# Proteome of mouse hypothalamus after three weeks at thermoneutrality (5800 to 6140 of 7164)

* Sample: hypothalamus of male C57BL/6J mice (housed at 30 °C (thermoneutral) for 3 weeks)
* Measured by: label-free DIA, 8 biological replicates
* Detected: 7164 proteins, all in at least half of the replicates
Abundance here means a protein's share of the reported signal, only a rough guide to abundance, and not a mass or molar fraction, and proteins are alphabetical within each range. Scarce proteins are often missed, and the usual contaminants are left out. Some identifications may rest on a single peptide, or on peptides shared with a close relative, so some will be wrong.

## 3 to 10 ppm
* Aagab Alpha- and gamma-adaptin-binding protein p34
* Abca1 Phospholipid-transporting ATPase ABCA1
* Abca7 ATP-binding cassette sub-family A member 7
* Abca9 ATP-binding cassette sub-family A member 9
* Acad11 Acyl-CoA dehydrogenase family member 11
* Acot8 Acyl-coenzyme A thioesterase 8
* Actl6a Actin-like protein 6A
* Adam9 Disintegrin and metalloproteinase domain-containing protein 9
* Adgrb2 Adhesion G protein-coupled receptor B2
* Adh1 Alcohol dehydrogenase 1
* Adora1 Adenosine receptor A1
* Afg2a ATPase family gene 2 protein homolog A
* Agtpbp1 Cytosolic carboxypeptidase 1
* Ahctf1 Protein ELYS
* Akap8l A-kinase anchor protein 8-like
* Alk ALK tyrosine kinase receptor
* Antxr1 Anthrax toxin receptor 1
* Apbb1ip Amyloid beta A4 precursor protein-binding family B member 1-interacting protein
* Apc2 Adenomatous polyposis coli protein 2
* Aph1a Gamma-secretase subunit APH-1A
* Apoc3 Apolipoprotein C-III
* Arhgap31 Rho GTPase-activating protein 31
* Arhgef10l/Arhgef10 Rho guanine nucleotide exchange factor 10-like protein
* Armcx2 Armadillo repeat-containing X-linked protein 2
* Atg4c Cysteine protease ATG4C
* Atraid All-trans retinoic acid-induced differentiation factor
* Atrn Attractin
* B3galt6 Beta-1,3-galactosyltransferase 6
* B4galnt1 Beta-1,4 N-acetylgalactosaminyltransferase 1
* Bbs7 BBSome complex member BBS7
* Bet1 BET1 homolog
* Bet1l BET1-like protein
* Bloc1s4 Biogenesis of lysosome-related organelles complex 1 subunit 4
* Bltp1 Bridge-like lipid transfer protein family member 1
* Bltp2 Bridge-like lipid transfer protein family member 2
* Brap BRCA1-associated protein
* Brinp3 BMP/retinoic acid-inducible neural-specific protein 3
* Brix1 Ribosome biogenesis protein BRX1 homolog
* Brms1 Breast cancer metastasis-suppressor 1 homolog
* Calca Calcitonin gene-related peptide 1
* Carmil3 Capping protein, Arp2/3 and myosin-I linker protein 3
* Caskin2 Caskin-2
* Ccdc85b Coiled-coil domain-containing protein 85B
* Cd2bp2 CD2 antigen cytoplasmic tail-binding protein 2
* Cdc73 Parafibromin
* Cdk17 Cyclin-dependent kinase 17
* Cdk4 Cyclin-dependent kinase 4
* Cdkn2aip CDKN2A-interacting protein
* Cep97 Centrosomal protein of 97 kDa
* Cetn3 Centrin-3
* Cfap298 Cilia- and flagella-associated protein 298
* Chac2 Putative glutathione-specific gamma-glutamylcyclotransferase 2
* Chrna4 Neuronal acetylcholine receptor subunit alpha-4
* Clcn2 Chloride channel protein 2
* Cln8 Protein CLN8
* COA4 Cytochrome c oxidase assembly factor 4 homolog, mitochondrial
* Cog1 Conserved oligomeric Golgi complex subunit 1
* Cog6 Conserved oligomeric Golgi complex subunit 6
* Col6a1 Collagen alpha-1(VI) chain
* Cox17 Cytochrome c oxidase copper chaperone
* Cpsf4 Cleavage and polyadenylation specificity factor subunit 4
* Cradd Death domain-containing protein CRADD
* Crocc2 Ciliary rootlet coiled-coil protein 2
* Csf1r Macrophage colony-stimulating factor 1 receptor
* Csrp2 Cysteine and glycine-rich protein 2
* Ctc1 CST complex subunit CTC1
* Ctdsp1 Carboxy-terminal domain RNA polymerase II polypeptide A small phosphatase 1
* Ctr9 RNA polymerase-associated protein CTR9 homolog
* Cxadr Coxsackievirus and adenovirus receptor homolog
* Cyb5d2 Neuferricin
* Dcaf6 DDB1- and CUL4-associated factor 6
* Ddx18 ATP-dependent RNA helicase DDX18
* Ddx20 Probable ATP-dependent RNA helicase DDX20
* Ddx50 ATP-dependent RNA helicase DDX50
* Dennd4c DENN domain-containing protein 4C
* Deptor DEP domain-containing mTOR-interacting protein
* Des Desmin
* Dgkh Diacylglycerol kinase eta
* Diablo Diablo IAP-binding mitochondrial protein
* Dkk3 Dickkopf-related protein 3
* Dmac2 Distal membrane-arm assembly complex protein 2
* Dmap1 DNA methyltransferase 1-associated protein 1
* Dnajb5 DnaJ homolog subfamily B member 5
* Dnajc28 DnaJ homolog subfamily C member 28
* Dnlz DNL-type zinc finger protein
* Dstyk Dual serine/threonine and tyrosine protein kinase
* Dusp23 Dual specificity protein phosphatase 23
* Ece1 Endothelin-converting enzyme 1
* Eeig1 Early estrogen-induced gene 1 protein
* Egln1 Egl nine homolog 1
* Eif4e2 Eukaryotic translation initiation factor 4E type 2
* Elmod2 ELMO domain-containing protein 2
* Eloa Elongin-A
* Elp6 Elongator complex protein 6
* Emp2 Epithelial membrane protein 2
* Engase Cytosolic endo-beta-N-acetylglucosaminidase
* Enpp1 Ectonucleotide pyrophosphatase/phosphodiesterase family member 1
* Ephb6 Ephrin type-B receptor 6
* Ergic2 Endoplasmic reticulum-Golgi intermediate compartment protein 2
* Esam Endothelial cell-selective adhesion molecule
* Evi2a Protein EVI2A
* Exosc7 Exosome complex exonuclease RRP42
* Exosc9 Exosome complex component RRP45
* F13a1 Coagulation factor XIII A chain
* F2 Prothrombin
* Fars2 Phenylalanine--tRNA ligase, mitochondrial
* Fat3 Protocadherin Fat 3
* Faxc Failed axon connections homolog
* Fbln1 Fibulin-1
* Fcer1g High affinity immunoglobulin epsilon receptor subunit gamma
* Fcgrt IgG receptor FcRn large subunit p51
* Fdft1 Squalene synthase
* Fem1al/Fem1aa Protein fem-1 homolog A-like
* Focad Focadhesin
* Foxj3 Forkhead box protein J3
* Frmd4a FERM domain-containing protein 4A
* Gabarap Gamma-aminobutyric acid receptor-associated protein
* Galm Galactose mutarotase
* Ganc Neutral alpha-glucosidase C
* Gdpd5 Glycerophosphodiester phosphodiesterase domain-containing protein 5
* Glra3 Glycine receptor subunit alpha-3
* Gmeb2 Glucocorticoid modulatory element-binding protein 2
* Gpr101 Probable G-protein coupled receptor 101
* Grin3a Glutamate receptor ionotropic, NMDA 3A
* Grk5 G protein-coupled receptor kinase 5
* Gstm3 Glutathione S-transferase Mu 3
* Gtf2a2 Transcription initiation factor IIA subunit 2
* Gtpbp3 5-taurinomethyluridine-[tRNA] synthase subunit GTPB3, mitochondrial
* Hdac3 Histone deacetylase 3
* Hgsnat Heparan-alpha-glucosaminide N-acetyltransferase
* Hmg20a High mobility group protein 20A
* Hykk Hydroxylysine kinase
* Ift70a2/Ift70b Intraflagellar transport protein 70A2
* Igfbp7 Insulin-like growth factor-binding protein 7
* Ighg2b Immunoglobulin heavy constant gamma 2B
* Ikbkg NF-kappa-B essential modulator
* Il1rapl1 Interleukin-1 receptor accessory protein-like 1
* Inmt Indolethylamine N-methyltransferase
* Ints3 Integrator complex subunit 3
* Ireb2 Iron-responsive element-binding protein 2
* Irf2bp2/Irf2bpl/Irf2bp1 Interferon regulatory factor 2-binding protein 2
* Isy1 Pre-mRNA-splicing factor ISY1 homolog
* Kcnab1 Voltage-gated potassium channel subunit beta-1
* Kcnj3 G protein-activated inward rectifier potassium channel 1
* Kcnk2 Potassium channel subfamily K member 2
* Kcnq3 Potassium voltage-gated channel subfamily KQT member 3
* Kptn KICSTOR complex protein kaptin
* Lama4 Laminin subunit alpha-4
* Lhfpl3 LHFPL tetraspan subfamily member 3 protein
* Lifr Leukemia inhibitory factor receptor
* Lrig1 Leucine-rich repeats and immunoglobulin-like domains protein 1
* Lrrc20 Leucine-rich repeat-containing protein 20
* Lrrc4c Leucine-rich repeat-containing protein 4C
* Lrrc8c Volume-regulated anion channel subunit LRRC8C
* Lsg1 Large subunit GTPase 1 homolog
* Lyn Tyrosine-protein kinase Lyn
* Lyrm1 LYR motif-containing protein 1
* Lyrm2 LYR motif-containing protein 2
* Man2b1 Lysosomal alpha-mannosidase
* Map3k10 Mitogen-activated protein kinase kinase kinase 10
* Map3k12 Mitogen-activated protein kinase kinase kinase 12
* Map4k5 Mitogen-activated protein kinase kinase kinase kinase 5
* Mapk14 Mitogen-activated protein kinase 14
* Matn4 Matrilin-4
* Max Protein max
* Mcoln1 Mucolipin-1
* Megf8 Multiple epidermal growth factor-like domains protein 8
* Mfsd10 Major facilitator superfamily domain-containing protein 10
* Mib1 E3 ubiquitin-protein ligase MIB1
* Minpp1 Multiple inositol polyphosphate phosphatase 1
* Morf4l1 Mortality factor 4-like protein 1
* Mrfap1 MORF4 family-associated protein 1
* Mrpl27 Large ribosomal subunit protein bL27m
* Mrpl48 Large ribosomal subunit protein mL48
* Mrps11 Small ribosomal subunit protein uS11m
* Mrps26 Small ribosomal subunit protein mS26
* Mrto4 mRNA turnover protein 4 homolog
* Msh2 DNA mismatch repair protein Msh2
* Mt2 Metallothionein-2
* Mtss1 Protein MTSS 1
* Naaa N-acylethanolamine-hydrolyzing acid amidase
* Ncbp3 Nuclear cap-binding protein subunit 3
* Ndc1 Nucleoporin NDC1
* Nectin3 Nectin-3
* Nek4 Serine/threonine-protein kinase Nek4
* Nelfa Negative elongation factor A
* Nfib/Nfia Nuclear factor 1 B-type
* Nfix Nuclear factor 1 X-type
* Nkx2-1 Homeobox protein Nkx-2.1
* Noa1 Nitric oxide-associated protein 1
* Notch2 Neurogenic locus notch homolog protein 2
* Nr2f2 COUP transcription factor 2
* Nsun6 tRNA (cytosine(72)-C(5))-methyltransferase NSUN6
* Nup35 Nucleoporin NUP35
* Nup37 Nucleoporin Nup37
* Nxt2/Nxt1 NTF2-related export protein 2
* Ormdl3/Ormdl2 ORM1-like protein 3
* Osbp2 Oxysterol-binding protein 2
* Ovca2 Esterase OVCA2
* P4htm Transmembrane prolyl 4-hydroxylase
* Paip2b Polyadenylate-binding protein-interacting protein 2B
* Paqr4 Progestin and adipoQ receptor family member 4
* Pcdh8 Protocadherin-8
* Pcm1 Pericentriolar material 1 protein
* Pdzd4 PDZ domain-containing protein 4
* Pet117 Protein PET117 homolog, mitochondrial
* Phactr4 Phosphatase and actin regulator 4
* Phax Phosphorylated adapter RNA export protein
* Phc3 Polyhomeotic-like protein 3
* Phf2 Lysine-specific demethylase PHF2
* Phospho2 Pyridoxal phosphate phosphatase PHOSPHO2
* Phyh Phytanoyl-CoA dioxygenase, peroxisomal
* Pik3cb Phosphatidylinositol 4,5-bisphosphate 3-kinase catalytic subunit beta isoform
* Pipox Peroxisomal sarcosine oxidase
* Pkn2 Serine/threonine-protein kinase N2
* Plcxd2 PI-PLC X domain-containing protein 2
* Plscr4 Phospholipid scramblase 4
* Pnkp Bifunctional polynucleotide phosphatase/kinase
* Pogz Pogo transposable element with ZNF domain
* Polr2g DNA-directed RNA polymerase II subunit RPB7
* Pom121 Nuclear envelope pore membrane protein POM 121
* Ppfibp1 Liprin-beta-1
* Ppil4 Peptidyl-prolyl cis-trans isomerase-like 4
* Ppp1r14b Protein phosphatase 1 regulatory subunit 14B
* Ppp1r16b Protein phosphatase 1 regulatory inhibitor subunit 16B
* Ppp3cc Serine/threonine-protein phosphatase 2B catalytic subunit gamma isoform
* Ppp4r2 Serine/threonine-protein phosphatase 4 regulatory subunit 2
* Prcp Lysosomal Pro-X carboxypeptidase
* Prkcz Protein kinase C zeta type
* Prkg1/Prkg2 cGMP-dependent protein kinase 1
* Prmt3 Protein arginine N-methyltransferase 3
* Prpf38b Pre-mRNA-splicing factor 38B
* Prr3 Proline-rich protein 3
* Ptpru Receptor-type tyrosine-protein phosphatase U
* Pum3 Pumilio homolog 3
* Q8BGK9 Uncharacterized protein C3orf18 homolog
* Q9D7E4 UPF0449 protein C19orf25 homolog
* Rbbp5 Retinoblastoma-binding protein 5
* Rbm26 RNA-binding protein 26
* Rdh13 Retinol dehydrogenase 13
* Reep3 Receptor expression-enhancing protein 3
* Reep6 Receptor expression-enhancing protein 6
* Rela Transcription factor p65
* Renbp N-acylglucosamine 2-epimerase
* Rgs19 Regulator of G-protein signaling 19
* Rgs3 Regulator of G-protein signaling 3
* Rhbdl3 Rhomboid-related protein 3
* Rims4 Regulating synaptic membrane exocytosis protein 4
* Rmdn2 Regulator of microtubule dynamics protein 2
* Rmnd5a E3 ubiquitin-protein ligase RMND5A
* Rnf181 E3 ubiquitin-protein ligase RNF181
* Rnf20 E3 ubiquitin-protein ligase BRE1A
* Rngtt mRNA-capping enzyme
* Robo2 Roundabout homolog 2
* Rpa1 Replication protein A 70 kDa DNA-binding subunit
* Rrad GTP-binding protein RAD
* Rrs1 Ribosome biogenesis regulatory protein homolog
* Rtn2 Reticulon-2
* Rusc1 AP-4 complex accessory subunit RUSC1
* Samd9l Sterile alpha motif domain-containing protein 9-like
* Scaf4 SR-related and CTD-associated factor 4
* Scap Sterol regulatory element-binding protein cleavage-activating protein
* Sec24a Protein transport protein Sec24A
* Selenow Selenoprotein W
* Septin10 Septin-10
* Sh3bp1 SH3 domain-binding protein 1
* Shpk Sedoheptulokinase
* Slc16a7 Monocarboxylate transporter 2
* Slc35b2 Adenosine 3'-phospho 5'-phosphosulfate transporter 1
* Slc6a2 Sodium-dependent noradrenaline transporter
* Slit1 Slit homolog 1 protein
* Smg1 Serine/threonine-protein kinase SMG1
* Smg5 Nonsense-mediated mRNA decay factor SMG5
* Smug1 Single-strand selective monofunctional uracil DNA glycosylase
* Smyd2 N-lysine methyltransferase SMYD2
* Snx14 Sorting nexin-14
* Snx25 Sorting nexin-25
* Snx8 Sorting nexin-8
* Spata2 Spermatogenesis-associated protein 2
* Spats2l SPATS2-like protein
* Spcs3 Signal peptidase complex subunit 3
* Spock3 Testican-3
* Spred3 Sprouty-related, EVH1 domain-containing protein 3
* Ssh2 Protein phosphatase Slingshot homolog 2
* St8sia3 Alpha-N-acetylneuraminate alpha-2,8-sialyltransferase ST8SIA3
* Stag1 Cohesin subunit SA-1
* Stx2 Syntaxin-2
* Suco SUN domain-containing ossification factor
* Swap70 Switch-associated protein 70
* Syf2 Pre-mRNA-splicing factor SYF2
* Syndig1 Synapse differentiation-inducing gene protein 1
* Taf5 Transcription initiation factor TFIID subunit 5
* Taf9b/Taf9 Transcription initiation factor TFIID subunit 9B
* Tax1bp3 Tax1-binding protein 3
* Tbc1d14 TBC1 domain family member 14
* Tbc1d4 TBC1 domain family member 4
* TCAIM T-cell activation inhibitor, mitochondrial
* Tcf20 Transcription factor 20
* Terf2 Telomeric repeat-binding factor 2
* Tgfbrap1 Transforming growth factor-beta receptor-associated protein 1
* Tgs1 Trimethylguanosine synthase
* Tle1/Tle4 Transducin-like enhancer protein 1
* Tmem175 Endosomal/lysosomal proton channel TMEM175
* Tmem230 Transmembrane protein 230
* Tmem260 Protein O-mannosyl-transferase TMEM260
* Tmem87b Transmembrane protein 87B
* Tmlhe Trimethyllysine dioxygenase, mitochondrial
* Tnk2 Activated CDC42 kinase 1
* Tns2 Tensin-2
* Tor1aip2 Torsin-1A-interacting protein 2, isoform IFRG15
* Tor1b Torsin-1B
* Tram1l1 Translocating chain-associated membrane protein 1-like 1
* Trim36 E3 ubiquitin-protein ligase Trim36
* Trmt10c tRNA methyltransferase 10 homolog C
* Trpc5 Short transient receptor potential channel 5
* Trrap Transformation/transcription domain-associated protein
* Tspan15 Tetraspanin-15
* Ttc4 Tetratricopeptide repeat protein 4
* Ucp3 Putative mitochondrial transporter UCP3
* Ugdh UDP-glucose 6-dehydrogenase
* Unc5a Netrin receptor UNC5A
* Unc5d Netrin receptor UNC5D
* Unc79 Protein unc-79 homolog
* Usp20 Ubiquitin carboxyl-terminal hydrolase 20
* Usp30 Ubiquitin carboxyl-terminal hydrolase 30
* Vstm2a V-set and transmembrane domain-containing protein 2A
* Vstm2b V-set and transmembrane domain-containing protein 2B
* Wbp4 WW domain-binding protein 4
* Wdr33 pre-mRNA 3' end processing protein WDR33
* Wdtc1 WD and tetratricopeptide repeats protein 1
* Xylb Xylulose kinase
* Ypel5 Protein yippee-like 5
* Ythdc1 YTH domain-containing protein 1
* Yy1 Transcriptional repressor protein YY1
* Zc3hc1 Zinc finger C3HC-type protein 1
* Zcchc18 Zinc finger CCHC domain-containing protein 18
* Zdhhc3 Palmitoyltransferase ZDHHC3
* Zdhhc8 Palmitoyltransferase ZDHHC8
* Znfx1 NFX1-type zinc finger-containing protein 1
* Zng1 Zinc-regulated GTPase metalloprotein activator 1
* Znrf2 E3 ubiquitin-protein ligase ZNRF2